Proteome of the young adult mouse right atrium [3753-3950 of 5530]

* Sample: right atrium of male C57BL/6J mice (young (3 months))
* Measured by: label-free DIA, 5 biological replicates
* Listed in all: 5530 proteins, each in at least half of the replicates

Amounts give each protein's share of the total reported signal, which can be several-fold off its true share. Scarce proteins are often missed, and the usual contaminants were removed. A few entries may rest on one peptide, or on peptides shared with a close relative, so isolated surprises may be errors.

rank	gene_name	protein_name	share (ppm)	detected_in
3753	Mtpap	Poly(A) RNA polymerase, mitochondrial	6.3	5/5
3754	Gp5	Platelet glycoprotein V	6.3	4/5
3755	Mrm3	rRNA methyltransferase 3, mitochondrial	6.3	5/5
3756	Hgfac	Hepatocyte growth factor activator serine protease	6.3	5/5
3757	Usf1	Upstream stimulatory factor 1	6.3	4/5
3758	Nxf1	Nuclear RNA export factor 1	6.3	5/5
3759	Trim7	E3 ubiquitin-protein ligase TRIM7	6.3	5/5
3760	Acsl5	Long-chain-fatty-acid--CoA ligase 5	6.3	5/5
3761	Dock9	Dedicator of cytokinesis protein 9	6.3	5/5
3762	Sltm	SAFB-like transcription modulator	6.3	5/5
3763	Rab8b	Ras-related protein Rab-8B	6.3	5/5
3764	Cemip2	Cell surface hyaluronidase	6.3	5/5
3765	Plcg2	1-phosphatidylinositol 4,5-bisphosphate phosphodiesterase gamma-2	6.3	5/5
3766	Tbcd	Tubulin-specific chaperone D	6.3	5/5
3767	Aqr	RNA helicase aquarius	6.3	5/5
3768	Ppp1r18	Phostensin	6.3	5/5
3769	CEFIP	Cardiac-enriched FHL2-interacting protein	6.3	5/5
3770	Mapk8ip3	C-Jun-amino-terminal kinase-interacting protein 3	6.3	5/5
3771	Raf1	RAF proto-oncogene serine/threonine-protein kinase	6.3	5/5
3772	Nufip2	FMR1-interacting protein NUFIP2	6.3	5/5
3773	S100a11	Protein S100-A11	6.3	5/5
3774	Dipk2a	Divergent protein kinase domain 2A	6.2	5/5
3775	Hdac1	Histone deacetylase 1	6.2	5/5
3776	Slc25a19	Mitochondrial thiamine pyrophosphate carrier	6.2	5/5
3777	Cd55	Complement decay-accelerating factor, GPI-anchored	6.2	5/5
3778	Tdrkh	Tudor and KH domain-containing protein	6.2	5/5
3779	Phyhd1	Phytanoyl-CoA dioxygenase domain-containing protein 1	6.2	5/5
3780	Rpp25l	Ribonuclease P protein subunit p25-like protein	6.2	5/5
3781	Nup160	Nuclear pore complex protein Nup160	6.2	5/5
3782	Nvl	Nuclear valosin-containing protein-like	6.2	5/5
3783	Ythdf3	YTH domain-containing family protein 3	6.2	5/5
3784	Srsf5	Serine/arginine-rich splicing factor 5	6.2	5/5
3785	Colec12	Collectin-12	6.2	5/5
3786	Mef2d	Myocyte-specific enhancer factor 2D	6.2	5/5
3787	Ap1m1	AP-1 complex subunit mu-1	6.2	5/5
3788	Smarcb1	SWI/SNF-related matrix-associated actin-dependent regulator of chromatin subfamily B member 1	6.2	5/5
3789	Sco1	Protein SCO1 homolog, mitochondrial	6.2	5/5
3790	Rmdn2	Regulator of microtubule dynamics protein 2	6.1	5/5
3791	Hscb	Iron-sulfur cluster co-chaperone protein HscB	6.1	5/5
3792	Celf2	CUGBP Elav-like family member 2	6.1	4/5
3793	Ttc12	Tetratricopeptide repeat protein 12	6.1	5/5
3794	Gpkow	G-patch domain and KOW motifs-containing protein	6.1	5/5
3795	Cul4b	Cullin-4B	6.1	5/5
3796	Pex12	Peroxisome assembly protein 12	6.1	4/5
3797	Ap1s1	AP-1 complex subunit sigma-1A	6.1	5/5
3798	Otud4	OTU domain-containing protein 4	6.1	5/5
3799	Gas7	Growth arrest-specific protein 7	6.1	5/5
3800	Slc20a2	Sodium-dependent phosphate transporter 2	6.1	5/5
3801	Akap10	A-kinase anchor protein 10, mitochondrial	6.1	5/5
3802	Sin3a	Paired amphipathic helix protein Sin3a	6.1	5/5
3803	Heatr3	HEAT repeat-containing protein 3	6.1	5/5
3804	Ttll12	Tubulin--tyrosine ligase-like protein 12	6.1	4/5
3805	Apcs	Serum amyloid P-component	6.1	5/5
3806	P01680	Ig kappa chain V-IV region S107B	6.1	3/5
3807	Zranb2	Zinc finger Ran-binding domain-containing protein 2	6.1	4/5
3808	Stx18	Syntaxin-18	6.1	5/5
3809	Ube3b	Ubiquitin-protein ligase E3B	6.1	5/5
3810	Arhgap5	Rho GTPase-activating protein 5	6.1	5/5
3811	Atp11a	Phospholipid-transporting ATPase IH	6.1	5/5
3812	Sergef	Secretion-regulating guanine nucleotide exchange factor	6.1	5/5
3813	Calcrl	Calcitonin gene-related peptide type 1 receptor	6.1	5/5
3814	Prkab1	5'-AMP-activated protein kinase subunit beta-1	6	4/5
3815	Tusc3	Dolichyl-diphosphooligosaccharide--protein glycosyltransferase subunit TUSC3	6	5/5
3816	Iah1	Isoamyl acetate-hydrolyzing esterase 1 homolog	6	5/5
3817	Usp8	Ubiquitin carboxyl-terminal hydrolase 8	6	5/5
3818	Smarce1	SWI/SNF-related matrix-associated actin-dependent regulator of chromatin subfamily E member 1	6	5/5
3819	Znf326	DBIRD complex subunit ZNF326	6	5/5
3820	Rbsn	Rabenosyn-5	6	5/5
3821	Fcsk	L-fucose kinase	6	5/5
3822	Erh	Enhancer of rudimentary homolog	6	5/5
3823	Ascc1	Activating signal cointegrator 1 complex subunit 1	6	5/5
3824	Casp8	Caspase-8	6	5/5
3825	Pex14	Peroxisomal membrane protein PEX14	6	5/5
3826	Arvcf	Splicing regulator ARVCF	6	5/5
3827	Irak1	Interleukin-1 receptor-associated kinase 1	6	5/5
3828	Baz2b	Bromodomain adjacent to zinc finger domain protein 2B	6	4/5
3829	Prkab2	5'-AMP-activated protein kinase subunit beta-2	6	5/5
3830	Pald1	Paladin	6	5/5
3831	mt-Co3	Cytochrome c oxidase subunit 3	6	5/5
3832	Mospd2	Motile sperm domain-containing protein 2	6	5/5
3833	Mettl13	eEF1A lysine and N-terminal methyltransferase	6	5/5
3834	Ankzf1	tRNA endonuclease ANKZF1	6	5/5
3835	Pcbp4	Poly(rC)-binding protein 4	6	5/5
3836	Upk1b	Uroplakin-1b	6	5/5
3837	Habp4	Intracellular hyaluronan-binding protein 4	6	5/5
3838	Htatsf1	17S U2 SnRNP complex component HTATSF1	6	5/5
3839	Tmem9b	Transmembrane protein 9B	6	4/5
3840	Homer3	Homer protein homolog 3	5.9	5/5
3841	Gtpbp4	GTP-binding protein 4	5.9	5/5
3842	Enpp1	Ectonucleotide pyrophosphatase/phosphodiesterase family member 1	5.9	5/5
3843	Tdrd3	Tudor domain-containing protein 3	5.9	5/5
3844	Nhlrc1	E3 ubiquitin-protein ligase NHLRC1	5.9	5/5
3845	Pik3r1	Phosphatidylinositol 3-kinase regulatory subunit alpha	5.9	5/5
3846	Cdc73	Parafibromin	5.9	5/5
3847	Mocs3	Adenylyltransferase and sulfurtransferase MOCS3	5.9	5/5
3848	Slc2a4	Solute carrier family 2, facilitated glucose transporter member 4	5.9	5/5
3849	Nxn	Nucleoredoxin	5.9	5/5
3850	Lrch1	Leucine-rich repeat and calponin homology domain-containing protein 1	5.9	4/5
3851	Bud31	Protein BUD31 homolog	5.9	5/5
3852	Mrps6	Small ribosomal subunit protein bS6m	5.9	5/5
3853	Mtfr1	Mitochondrial fission regulator 1	5.9	5/5
3854	Zfr	Zinc finger RNA-binding protein	5.9	5/5
3855	Kat7	Histone acetyltransferase KAT7	5.9	5/5
3856	Ikbkb	Inhibitor of nuclear factor kappa-B kinase subunit beta	5.9	5/5
3857	Akr1b7	Aldo-keto reductase family 1 member B7	5.9	5/5
3858	Kalrn	Kalirin	5.9	5/5
3859	Jam3	Junctional adhesion molecule C	5.9	3/5
3860	Reps1	RalBP1-associated Eps domain-containing protein 1	5.9	5/5
3861	Psat1	Phosphoserine aminotransferase	5.8	5/5
3862	Tpcn1	Two pore calcium channel protein 1	5.8	5/5
3863	Slc25a26	Mitochondrial S-adenosylmethionine carrier protein	5.8	5/5
3864	Tbc1d10b	TBC1 domain family member 10B	5.8	5/5
3865	Ddx39a	ATP-dependent RNA helicase DDX39A	5.8	5/5
3866	Gopc	Golgi-associated PDZ and coiled-coil motif-containing protein	5.8	5/5
3867	Txnl4a	Thioredoxin-like protein 4A	5.8	4/5
3868	Shoc2	Leucine-rich repeat protein SHOC-2	5.8	5/5
3869	Gtf2a2	Transcription initiation factor IIA subunit 2	5.8	5/5
3870	Ubac2	Ubiquitin-associated domain-containing protein 2	5.8	5/5
3871	Prune2	Protein prune homolog 2	5.8	5/5
3872	Tbc1d8b	TBC1 domain family member 8B	5.8	5/5
3873	Prpf3	U4/U6 small nuclear ribonucleoprotein Prp3	5.8	5/5
3874	Mdp1	Magnesium-dependent phosphatase 1	5.8	5/5
3875	Nedd4l	E3 ubiquitin-protein ligase NEDD4-like	5.8	4/5
3876	Epb42	Protein 4.2	5.8	5/5
3877	Tsc2	Tuberin	5.8	5/5
3878	Ddx50	ATP-dependent RNA helicase DDX50	5.8	5/5
3879	Anapc5	Anaphase-promoting complex subunit 5	5.8	4/5
3880	Pnpla2	Patatin-like phospholipase domain-containing protein 2	5.8	4/5
3881	Ptk2b	Protein-tyrosine kinase 2-beta	5.8	5/5
3882	Gpatch11	G patch domain-containing protein 11	5.8	5/5
3883	Chl1	Neural cell adhesion molecule L1-like protein	5.8	5/5
3884	Fto	Alpha-ketoglutarate-dependent dioxygenase FTO	5.8	5/5
3885	Ylpm1	YLP motif-containing protein 1	5.7	5/5
3886	Cul7	Cullin-7	5.7	5/5
3887	Sbf1	Myotubularin-related protein 5	5.7	5/5
3888	Cdkn2aip	CDKN2A-interacting protein	5.7	5/5
3889	Cox15	Heme A synthase COX15	5.7	5/5
3890	Mgat1	Alpha-1,3-mannosyl-glycoprotein 2-beta-N-acetylglucosaminyltransferase	5.7	5/5
3891	Pros1	Vitamin K-dependent protein S	5.7	5/5
3892	Irgm2	Immunity-related GTPase family M protein 2	5.7	5/5
3893	Ddhd2	Triacylglycerol hydrolase DDHD2	5.7	4/5
3894	Ppm1f	Protein phosphatase 1F	5.7	5/5
3895	Prcp	Lysosomal Pro-X carboxypeptidase	5.7	5/5
3896	Ptcd1	Pentatricopeptide repeat-containing protein 1, mitochondrial	5.7	5/5
3897	Mmp2	72 kDa type IV collagenase	5.7	5/5
3898	Slc28a2	Sodium/nucleoside cotransporter 2	5.7	5/5
3899	Lyplal1	Lysophospholipase-like protein 1	5.7	5/5
3900	Mmrn1	Multimerin-1	5.7	5/5
3901	Ubr2	E3 ubiquitin-protein ligase UBR2	5.7	5/5
3902	Phf11	PHD finger protein 11	5.7	5/5
3903	Sult1a1	Sulfotransferase 1A1	5.7	5/5
3904	Rpf2	Ribosome production factor 2 homolog	5.7	5/5
3905	Exosc4	Exosome complex component RRP41	5.7	5/5
3906	Psd3	PH and SEC7 domain-containing protein 3	5.7	5/5
3907	Acss2	Acetyl-coenzyme A synthetase, cytoplasmic	5.7	3/5
3908	Tex264	Testis-expressed protein 264 homolog	5.7	5/5
3909	Gulp1	PTB domain-containing engulfment adapter protein 1	5.7	5/5
3910	Setd7	Histone-lysine N-methyltransferase SETD7	5.6	5/5
3911	Tmem129	E3 ubiquitin-protein ligase TM129	5.6	5/5
3912	Plekha1	Pleckstrin homology domain-containing family A member 1	5.6	5/5
3913	Stag2	Cohesin subunit SA-2	5.6	5/5
3914	Stard3nl	STARD3 N-terminal-like protein	5.6	4/5
3915	Klc2	Kinesin light chain 2	5.6	5/5
3916	Sipa1	Signal-induced proliferation-associated protein 1	5.6	5/5
3917	Alg11	GDP-Man:Man(3)GlcNAc(2)-PP-Dol alpha-1,2-mannosyltransferase	5.6	5/5
3918	Hyal2	Hyaluronidase-2	5.6	4/5
3919	Qsox2	Sulfhydryl oxidase 2	5.6	5/5
3920	Tcea3	Transcription elongation factor A protein 3	5.6	5/5
3921	Tnip1	TNFAIP3-interacting protein 1	5.6	5/5
3922	Dusp23	Dual specificity protein phosphatase 23	5.6	5/5
3923	Fhod1	FH1/FH2 domain-containing protein 1	5.6	5/5
3924	Mfap1a/Mfap1b	Microfibrillar-associated protein 1A	5.6	5/5
3925	Pdzd8	PDZ domain-containing protein 8	5.6	5/5
3926	Dock7	Dedicator of cytokinesis protein 7	5.6	5/5
3927	Plcxd3	PI-PLC X domain-containing protein 3	5.5	5/5
3928	Eny2	Transcription and mRNA export factor ENY2	5.5	5/5
3929	Bmp5	Bone morphogenetic protein 5	5.5	3/5
3930	Ppp4r3a	Serine/threonine-protein phosphatase 4 regulatory subunit 3A	5.5	5/5
3931	Ints1	Integrator complex subunit 1	5.5	4/5
3932	Cdc40	Pre-mRNA-processing factor 17	5.5	4/5
3933	Arhgap26	Rho GTPase-activating protein 26	5.5	5/5
3934	Mpig6b	Megakaryocyte and platelet inhibitory receptor G6b	5.5	4/5
3935	Arhgef17	Rho guanine nucleotide exchange factor 17	5.5	5/5
3936	Tmem186	Transmembrane protein 186	5.5	5/5
3937	Pgap1	GPI inositol-deacylase	5.5	5/5
3938	Galnt1	Polypeptide N-acetylgalactosaminyltransferase 1	5.5	5/5
3939	Mbnl1	Muscleblind-like protein 1	5.5	5/5
3940	Cnot9	CCR4-NOT transcription complex subunit 9	5.5	5/5
3941	Ubac1	Ubiquitin-associated domain-containing protein 1	5.5	5/5
3942	Phka2	Phosphorylase b kinase regulatory subunit alpha, liver isoform	5.5	5/5
3943	Tecpr1	Tectonin beta-propeller repeat-containing protein 1	5.5	5/5
3944	Fam50a	Protein FAM50A	5.5	5/5
3945	Gpalpp1	GPALPP motifs-containing protein 1	5.5	5/5
3946	Pgs1	CDP-diacylglycerol--glycerol-3-phosphate 3-phosphatidyltransferase, mitochondrial	5.5	5/5
3947	Serpind1	Heparin cofactor 2	5.5	5/5
3948	Pltp	Phospholipid transfer protein	5.5	5/5
3949	Wnk2	Serine/threonine-protein kinase WNK2	5.5	5/5
3950	Anapc4	Anaphase-promoting complex subunit 4	5.5	5/5